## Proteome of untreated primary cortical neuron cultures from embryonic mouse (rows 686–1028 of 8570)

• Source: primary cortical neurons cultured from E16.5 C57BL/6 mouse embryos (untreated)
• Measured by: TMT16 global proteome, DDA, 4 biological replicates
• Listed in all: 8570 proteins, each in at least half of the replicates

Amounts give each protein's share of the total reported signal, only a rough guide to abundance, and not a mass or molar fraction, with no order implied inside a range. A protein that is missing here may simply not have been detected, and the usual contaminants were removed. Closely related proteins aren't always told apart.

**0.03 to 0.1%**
• A0A0G2JEA5
• Abcf1 ATP-binding cassette sub-family F member 1
• Actn1 Alpha-actinin-1
• Ahcyl1 S-adenosylhomocysteine hydrolase-like protein 1
• Aldh18a1 Delta-1-pyrroline-5-carboxylate synthase
• Anxa6 Annexin A6
• Arcn1 Coatomer subunit delta
• Arhgap35 Rho GTPase-activating protein 35
• Arid1a AT-rich interactive domain-containing protein 1A
• Atic Bifunctional purine biosynthesis protein ATIC
• Atp6v1h V-type proton ATPase subunit H
• Baiap2 BAR/IMD domain-containing adapter protein 2
• Camkv CaM kinase-like vesicle-associated protein
• Cdc5l Cell division cycle 5-like protein
• Cdh13 Cadherin-13
• Chmp4b Charged multivesicular body protein 4b
• Cmpk1 UMP-CMP kinase
• Cnksr2 Connector enhancer of kinase suppressor of ras 2
• Cntn6 Contactin-6
• Cpd Carboxypeptidase D
• Dbnl Drebrin-like protein
• Dek Protein DEK
• Dlg2 Disks large homolog 2
• Dynll2 Dynein light chain 2, cytoplasmic
• Eftud2 116 kDa U5 small nuclear ribonucleoprotein component
• Eif2s1 Eukaryotic translation initiation factor 2 subunit 1
• Gak Cyclin-G-associated kinase
• Gas7 Growth arrest-specific protein 7
• Gsto1 Glutathione S-transferase omega-1
• Hcfc1 Host cell factor 1
• Hp1bp3 Heterochromatin protein 1-binding protein 3
• Hsd17b4 Peroxisomal multifunctional enzyme type 2
• Hspa1a Heat shock 70 kDa protein 1A
• Ide Insulin-degrading enzyme
• Idh3g Isocitrate dehydrogenase [NAD] subunit gamma 1, mitochondrial
• Lrrc59 Leucine-rich repeat-containing protein 59
• Lta4h Leukotriene A-4 hydrolase
• Magi2 Membrane-associated guanylate kinase, WW and PDZ domain-containing protein 2
• Mecp2 Methyl-CpG-binding protein 2
• Mon2 Protein MON2 homolog
• Ndufa7 NADH dehydrogenase [ubiquinone] 1 alpha subcomplex subunit 7
• Ndufv1 NADH dehydrogenase [ubiquinone] flavoprotein 1, mitochondrial
• Nova2 RNA-binding protein Nova-2
• Nptn Neuroplastin
• Nsfl1c NSFL1 cofactor p47
• Ola1 Obg-like ATPase 1
• Pak1 Serine/threonine-protein kinase PAK 1
• Pdia6 Protein disulfide-isomerase A6
• Pfkp ATP-dependent 6-phosphofructokinase, platelet type
• Ppp1r9b Neurabin-2
• Prmt1 Protein arginine N-methyltransferase 1
• Ptbp2 Polypyrimidine tract-binding protein 2
• Ptprn2 Receptor-type tyrosine-protein phosphatase N2
• Rab3gap2 Rab3 GTPase-activating protein non-catalytic subunit
• Rab7a Ras-related protein Rab-7a
• Rapgef2 Rap guanine nucleotide exchange factor 2
• Rbm12 RNA-binding protein 12
• Rbm26 RNA-binding protein 26
• Rpl17 Large ribosomal subunit protein uL22
• Rplp2 Large ribosomal subunit protein P2
• Rps19 Small ribosomal subunit protein eS19
• Sfxn1 Sideroflexin-1
• Slc25a12 Electrogenic aspartate/glutamate antiporter SLC25A12, mitochondrial
• Slc25a5 ADP/ATP translocase 2
• Slit1 Slit homolog 1 protein
• Smarca5 SWI/SNF-related matrix-associated actin-dependent regulator of chromatin subfamily A member 5
• Spag9 C-Jun-amino-terminal kinase-interacting protein 4
• Specc1l Cytospin-A
• Srp72 Signal recognition particle subunit SRP72
• Strn3 Striatin-3
• Syngap1 Ras/Rap GTPase-activating protein SynGAP
• Tars1 Threonine--tRNA ligase 1, cytoplasmic
• Thrap3 Thyroid hormone receptor-associated protein 3
• Tsg101 Tumor susceptibility gene 101 protein
• Xpnpep1 Xaa-Pro aminopeptidase 1

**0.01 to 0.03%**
• Aak1 AP2-associated protein kinase 1
• Abcf2 ATP-binding cassette sub-family F member 2
• Acaa1a/Acaa1b 3-ketoacyl-CoA thiolase A, peroxisomal
• Acan Aggrecan core protein
• Acbd3 Golgi resident protein GCP60
• Acot9 Acyl-coenzyme A thioesterase 9, mitochondrial
• Acsl1 Long-chain-fatty-acid--CoA ligase 1
• Acsl3 Fatty acid CoA ligase Acsl3
• Adap1 ArfGAP with dual PH domains 1
• Adh5 Alcohol dehydrogenase class-3
• Adnp Activity-dependent neuroprotector homeobox protein
• Afap1 Actin filament-associated protein 1
• Agk Acylglycerol kinase, mitochondrial
• Agrn Agrin
• Akr1a1 Aldo-keto reductase family 1 member A1
• Ankfy1 Rabankyrin-5
• Ankrd17 Ankyrin repeat domain-containing protein 17
• Anp32a Acidic leucine-rich nuclear phosphoprotein 32 family member A
• Arfgef1 Brefeldin A-inhibited guanine nucleotide-exchange protein 1
• Arhgap23 Rho GTPase-activating protein 23
• Arhgef12 Rho guanine nucleotide exchange factor 12
• Arpc5 Actin-related protein 2/3 complex subunit 5
• Asap1 Arf-GAP with SH3 domain, ANK repeat and PH domain-containing protein 1
• Asns Asparagine synthetase [glutamine-hydrolyzing]
• Atp5mg ATP synthase F(0) complex subunit g, mitochondrial
• Atp5pb ATP synthase peripheral stalk subunit b, mitochondrial
• Atp8a1 Phospholipid-transporting ATPase IA
• Auh Methylglutaconyl-CoA hydratase, mitochondrial
• Baz1b Tyrosine-protein kinase BAZ1B
• Brd4 Bromodomain-containing protein 4
• Cacna2d2 Voltage-dependent calcium channel subunit alpha-2/delta-2
• Cad Multifunctional protein CAD
• Calb2 Calretinin
• Camsap3 Calmodulin-regulated spectrin-associated protein 3
• Caprin1 Caprin-1
• Caskin1 Caskin-1
• Casp3 Caspase-3
• Cat Catalase
• Cbr1 Carbonyl reductase [NADPH] 1
• Cc2d1a Coiled-coil and C2 domain-containing protein 1A
• Ccar2 Cell cycle and apoptosis regulator protein 2
• Ccdc93 Coiled-coil domain-containing protein 93
• Cend1 Cell cycle exit and neuronal differentiation protein 1
• Cep170b Centrosomal protein of 170 kDa protein B
• Chchd3 MICOS complex subunit Mic19
• Cit Citron Rho-interacting kinase
• Clpp ATP-dependent Clp protease proteolytic subunit, mitochondrial
• Copb2 Coatomer subunit beta'
• Cops2 COP9 signalosome complex subunit 2
• Cops4 COP9 signalosome complex subunit 4
• Cox4i1 Cytochrome c oxidase subunit 4 isoform 1, mitochondrial
• Cox5b Cytochrome c oxidase subunit 5B, mitochondrial
• Cpeb3 Cytoplasmic polyadenylation element-binding protein 3
• Ctnnd1 Catenin delta-1
• Cttn Src substrate cortactin
• Cul4b Cullin-4B
• Cul5 Cullin-5
• Cyrib CYFIP-related Rac1 interactor B
• Ddx21 Nucleolar RNA helicase 2
• Ddx39b Spliceosome RNA helicase Ddx39b
• Ddx6 Probable ATP-dependent RNA helicase DDX6
• Diaph1 Protein diaphanous homolog 1
• Dido1 Death-inducer obliterator 1
• Dlst Dihydrolipoyllysine-residue succinyltransferase component of 2-oxoglutarate dehydrogenase complex, mitochondrial
• Dnajc6 Auxilin
• Dnajc7 DnaJ homolog subfamily C member 7
• Dock7 Dedicator of cytokinesis protein 7
• Dpp6 A-type potassium channel modulatory protein DPP6
• Dstn Destrin
• Dync1li1 Cytoplasmic dynein 1 light intermediate chain 1
• Dync1li2 Cytoplasmic dynein 1 light intermediate chain 2
• Edil3 EGF-like repeat and discoidin I-like domain-containing protein 3
• Eif2s3x Eukaryotic translation initiation factor 2 subunit 3, X-linked
• Eif3j1/Eif3j2 Eukaryotic translation initiation factor 3 subunit J-A
• Eif5 Eukaryotic translation initiation factor 5
• Elavl3 ELAV-like protein 3
• Elob Elongin-B
• Erp29 Endoplasmic reticulum resident protein 29
• Exoc2 Exocyst complex component 2
• Exoc7 Exocyst complex component 7
• Exoc8 Exocyst complex component 8
• Fam120c Constitutive coactivator of PPAR-gamma-like protein 2
• Farsa Phenylalanine--tRNA ligase alpha subunit
• Fat1 FAT atypical cadherin 1
• Flii Protein flightless-1 homolog
• Flnb Filamin-B
• Fnbp1l Formin-binding protein 1-like
• Fsd1 Fibronectin type III and SPRY domain-containing protein 1
• Fth1 Ferritin heavy chain
• Ftl1 Ferritin light chain 1
• G3bp1 Ras GTPase-activating protein-binding protein 1
• Gapvd1 GTPase-activating protein and VPS9 domain-containing protein 1
• Gfm1 Elongation factor G, mitochondrial
• Glod4 Glyoxalase domain-containing protein 4
• Gnb1 Guanine nucleotide-binding protein G(I)/G(S)/G(T) subunit beta-1
• Gnl1 Guanine nucleotide-binding protein-like 1
• Golga2 Golgin subfamily A member 2
• Gpsm1 G-protein-signaling modulator 1
• Grb2 Growth factor receptor-bound protein 2
• Grm5 Metabotropic glutamate receptor 5
• H1-2 Histone H1.2
• Hadha Trifunctional enzyme subunit alpha, mitochondrial
• Hars1 Histidine--tRNA ligase, cytoplasmic
• Heatr5b HEAT repeat-containing protein 5B
• Hmgb2 High mobility group protein B2
• Hmgn5 High mobility group nucleosome-binding domain-containing protein 5
• Hmox2 Heme oxygenase 2
• Homer1 Homer protein homolog 1
• Hsd17b10 3-hydroxyacyl-CoA dehydrogenase type-2
• Hspa12a Heat shock 70 kDa protein 12A
• Hspe1 10 kDa heat shock protein, mitochondrial
• Htt Huntingtin
• Icam5 Intercellular adhesion molecule 5
• Ina Alpha-internexin
• Ipo4 Importin-4
• Iqsec1 IQ motif and SEC7 domain-containing protein 1
• Itpr1 Inositol 1,4,5-trisphosphate-gated calcium channel ITPR1
• Itsn2 Intersectin-2
• Jakmip2 Janus kinase and microtubule interacting protein 2
• Kgd4 Alpha-ketoglutarate dehydrogenase component 4
• Khdrbs1 KH domain-containing, RNA-binding, signal transduction-associated protein 1
• Kif5a Kinesin heavy chain isoform 5A
• Kit Mast/stem cell growth factor receptor Kit
• Klc2 Kinesin light chain 2
• Limch1 LIM and calponin homology domains-containing protein 1
• Lmnb2 Lamin-B2
• Lrpap1 Alpha-2-macroglobulin receptor-associated protein
• Maged1 Melanoma-associated antigen D1
• Map1lc3a Microtubule-associated protein 1 light chain 3 alpha
• Map7d2 MAP7 domain-containing protein 2
• Mapk10 Mitogen-activated protein kinase 10
• Mapre2 Microtubule-associated protein RP/EB family member 2
• Mat2a S-adenosylmethionine synthase isoform type-2
• Mdh1 Malate dehydrogenase, cytoplasmic
• Mlec Malectin
• Mrps22 Small ribosomal subunit protein mS22
• Nans N-acetylneuraminate-9-phosphate synthase
• Nav3 Neuron navigator 3
• Ncan Neurocan core protein
• Ndel1 Nuclear distribution protein nudE-like 1
• Ndufs1 NADH-ubiquinone oxidoreductase 75 kDa subunit, mitochondrial
• Ndufs2 NADH dehydrogenase [ubiquinone] iron-sulfur protein 2, mitochondrial
• Ndufv3 NADH:ubiquinone oxidoreductase core subunit V3
• Nedd4 E3 ubiquitin-protein ligase NEDD4
• Nedd4l E3 ubiquitin-protein ligase NEDD4-like
• Nf1 Neurofibromin
• Nipsnap1 Protein NipSnap homolog 1
• Nln Neurolysin, mitochondrial
• Nme2 Nucleoside diphosphate kinase B
• Nmt1 Glycylpeptide N-tetradecanoyltransferase 1
• Nmt2 Glycylpeptide N-tetradecanoyltransferase 2
• Nnt NAD(P) transhydrogenase, mitochondrial
• Nolc1 Nucleolar and coiled-body phosphoprotein 1
• Nomo1 BOS complex subunit NOMO1
• Npm1 Nucleophosmin
• Nrdc Nardilysin
• Nrxn2 Neurexin-2
• Nufip2 FMR1-interacting protein NUFIP2
• Opcml Opioid binding protein/cell adhesion molecule-like
• Osbpl6 Oxysterol-binding protein
• Oxr1 Oxidation resistance protein 1
• Pacs1 Phosphofurin acidic cluster sorting protein 1
• Pak2 Serine/threonine-protein kinase PAK 2
• Pc Pyruvate carboxylase, mitochondrial
• Pcm1 Pericentriolar material 1 protein
• Pcp4 Calmodulin regulator protein PCP4
• Pds5b Sister chromatid cohesion protein PDS5 homolog B
• Pfas Phosphoribosylformylglycinamidine synthase
• Pfdn2 Prefoldin subunit 2
• Pfdn5 Prefoldin subunit 5
• Pgm1 Phosphoglucomutase-1
• Pip5k1c Phosphatidylinositol 4-phosphate 5-kinase type-1 gamma
• Pitpna Phosphatidylinositol transfer protein alpha isoform
• Plaa Phospholipase A-2-activating protein
• Pls3 Plastin-3
• Pnn Pinin
• Polr2a DNA-directed RNA polymerase II subunit RPB1
• Por NADPH--cytochrome P450 reductase
• Ppm1b Protein phosphatase 1B
• Ppp1r12a Protein phosphatase 1 regulatory subunit 12A
• Ppp2ca Serine/threonine-protein phosphatase 2A catalytic subunit alpha isoform
• Ppp2r2a Serine/threonine-protein phosphatase 2A 55 kDa regulatory subunit B alpha isoform
• Prkca Protein kinase C alpha type
• Prpf3 U4/U6 small nuclear ribonucleoprotein Prp3
• Prpf6 Pre-mRNA-processing factor 6
• Psmb1 Proteasome subunit beta type-1
• Psmb3 Proteasome subunit beta type-3
• Psmd11 26S proteasome non-ATPase regulatory subunit 11
• Psmd13 26S proteasome non-ATPase regulatory subunit 13
• Psmd4 26S proteasome non-ATPase regulatory subunit 4
• Psmd7 26S proteasome non-ATPase regulatory subunit 7
• Ptk2 Focal adhesion kinase 1
• Rab14 Ras-related protein Rab-14
• Rab3gap1 Rab3 GTPase-activating protein catalytic subunit
• Rabgap1l Rab GTPase-activating protein 1-like
• Ralgapa1 Ral GTPase-activating protein subunit alpha-1
• Ran GTP-binding nuclear protein Ran
• Rbbp7 Histone-binding protein RBBP7
• Rbm39 RNA-binding protein 39
• Rdx Radixin
• Reln Reelin
• Rnf40 E3 ubiquitin-protein ligase BRE1B
• Rnps1 RNA-binding protein with serine-rich domain 1
• Rpap3 RNA polymerase II-associated protein 3
• Rpl13 Large ribosomal subunit protein eL13
• Rpl21 Large ribosomal subunit protein eL21
• Rpl28 Large ribosomal subunit protein eL28
• Rpl7 Large ribosomal subunit protein uL30
• Rps16 Small ribosomal subunit protein uS9
• Rps18 Small ribosomal subunit protein uS13
• Rps24 40S ribosomal protein S24
• Rps26 Small ribosomal subunit protein eS26
• Rps3 Small ribosomal subunit protein uS3
• Rps5 Small ribosomal subunit protein uS7
• Rsf1 Remodeling and spacing factor 1
• Rtf1 RNA polymerase-associated protein RTF1 homolog
• Sart3 Spliceosome associated factor 3, U4/U6 recycling protein
• Scai Protein SCAI
• Scfd1 Sec1 family domain-containing protein 1
• Sdf2 Stromal cell-derived factor 2
• Sec23a Protein transport protein Sec23A
• Sec31a Protein transport protein Sec31A
• Skp1 S-phase kinase-associated protein 1
• Slc25a11 Mitochondrial 2-oxoglutarate/malate carrier protein
• Slc27a4 Long-chain fatty acid transport protein 4
• Slit2 Slit homolog 2 protein
• Smap1 Stromal membrane-associated protein 1
• Snap91 Clathrin coat assembly protein AP180
• Snx1 Sorting nexin-1
• Snx6 Sorting nexin-6
• Sorbs1 Sorbin and SH3 domain-containing protein 1
• Sorbs2 Sorbin and SH3 domain-containing protein 2
• Srgap1 SLIT-ROBO Rho GTPase-activating protein 1
• Srsf2 Serine/arginine-rich splicing factor 2
• Stau2 Double-stranded RNA-binding protein Staufen homolog 2
• Stx1a Syntaxin-1A
• Stx6 Syntaxin-6
• Sub1 Activated RNA polymerase II transcriptional coactivator p15
• Sugp2 SURP and G-patch domain-containing protein 2
• Sv2a Synaptic vesicle glycoprotein 2A
• Synrg Synergin gamma
• Tars3 Threonine--tRNA ligase 2, cytoplasmic
• Tceal5 Transcription elongation factor A protein-like 5
• Tfam Transcription factor A, mitochondrial
• Them4 Acyl-coenzyme A thioesterase THEM4
• Timm44 Mitochondrial import inner membrane translocase subunit TIM44
• Tmx4 Thioredoxin-related transmembrane protein 4
• Tnrc6b Trinucleotide repeat-containing gene 6B protein
• Tomm34 Mitochondrial import receptor subunit TOM34
• Tpi1 Triosephosphate isomerase
• Tpm1 Tropomyosin 1, alpha
• Tpm4 Tropomyosin alpha-4 chain
• Trappc11 Trafficking protein particle complex subunit 11
• Trim3 Tripartite motif-containing protein 3
• U2af1 Splicing factor U2AF 35 kDa subunit
• Uba2 SUMO-activating enzyme subunit 2
• Ubap2l Ubiquitin-associated protein 2-like
• Ube3a Ubiquitin-protein ligase E3A
• Uchl3 Ubiquitin carboxyl-terminal hydrolase
• Uqcrc2 Cytochrome b-c1 complex subunit 2, mitochondrial
• Vamp2 Vesicle-associated membrane protein 2
• Vapb Vesicle-associated membrane protein-associated protein B
• Vars1 Valine--tRNA ligase
• Vdac3 Non-selective voltage-gated ion channel VDAC3
• Vgf Neurosecretory protein VGF
• Vta1 Vacuolar protein sorting-associated protein VTA1 homolog
• Wars1 Tryptophan--tRNA ligase, cytoplasmic
• Washc2 WASH complex subunit 2